**Phenylalanine--tRNA ligase beta subunit (fars-3) in Caenorhabditis elegans**

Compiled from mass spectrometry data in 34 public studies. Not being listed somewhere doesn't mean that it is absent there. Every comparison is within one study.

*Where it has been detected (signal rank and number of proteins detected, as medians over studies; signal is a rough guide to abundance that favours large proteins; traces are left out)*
* whole animal — no. 400 of 4700 (4 studies, 360 to 450)
* embryo — no. 270 of 1900 (1 study)
* larva — no. 400 of 3300 (1 study)
* young adult — no. 400 of 3000 (4 studies, 230 to 980)
* whole body — no. 550 of 4900 (10 studies, middle half 420 to 620)
* gonad — no. 400 of 2500 (1 study)
* whole organism — no. 530 of 4100 (6 studies, 420 to 850)
* L4 larva — no. 530 of 3800 (2 studies, 430 to 640)
* dauer larva — no. 480 of 3100 (1 study)
* gravid adult — no. 580 of 3400 (1 study)
* intestine — no. 590 of 2100 (1 study)
* whole worm — no. 520 of 1400 (1 study)
* adult worm — no. 730 of 2100 (1 study)
* germline — no. 460 of 720 (1 study)

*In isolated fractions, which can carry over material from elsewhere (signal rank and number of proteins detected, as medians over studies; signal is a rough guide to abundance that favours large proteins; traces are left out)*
* whole animal, insoluble fraction — no. 380 of 3900 (1 study)
* whole-animal lysate, insoluble fraction — no. 440 of 2700 (1 study)
* whole animal, polysomes — no. 520 of 2900 (1 study)
* whole-animal lysate, soluble fraction — no. 690 of 4000 (1 study)
* L4 larva, mitochondria — no. 1400 of 5900 (1 study)

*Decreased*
* day 6 vs day 0, wild type — insoluble protein aggregates from Caenorhabditis elegans — 1.7-fold (n=3)

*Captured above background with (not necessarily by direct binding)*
* anti-Lys48-linked polyubiquitin IP vs anti-FLAG control IP — immunoprecipitates from wild-type Caenorhabditis elegans at day 5 of adulthood — 5.6-fold (n=3)